## cox5b2 – Cytochrome c oxidase subunit 5B, mitochondrial, Danio rerio [Q0P3U4]

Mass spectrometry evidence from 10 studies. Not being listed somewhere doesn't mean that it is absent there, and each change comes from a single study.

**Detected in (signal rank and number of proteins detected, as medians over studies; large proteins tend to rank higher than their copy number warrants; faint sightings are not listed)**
• ventricle | rank 77 of 5000 (1 study)
• atrium | rank 93 of 5300 (1 study)
• heart atrium | rank 64 of 830 (1 study)
• heart | rank 90 of 1200 (1 study)
• heart ventricle | rank 86 of 440 (1 study)
• liver | rank 300 of 3000 (2 studies, 110 to 480)
• larval trunk | rank 1300 of 5700 (1 study)
• sperm | rank 1500 of 4700 (1 study)
• eye | rank 1600 of 2700 (1 study)

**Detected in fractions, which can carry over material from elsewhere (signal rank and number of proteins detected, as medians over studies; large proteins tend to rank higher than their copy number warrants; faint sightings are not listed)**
• skeletal muscle, mitochondria | rank 30 of 1100 (1 study)
• heart ventricle, decellularized extracellular matrix | rank 57 of 360 (1 study)
• heart ventricle, half-decellularized extracellular matrix | rank 74 of 370 (1 study)

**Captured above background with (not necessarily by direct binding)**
• ventricles of adult zebrafish hearts | fully decellularized vs native whole ventricles | 1.9x (n=3)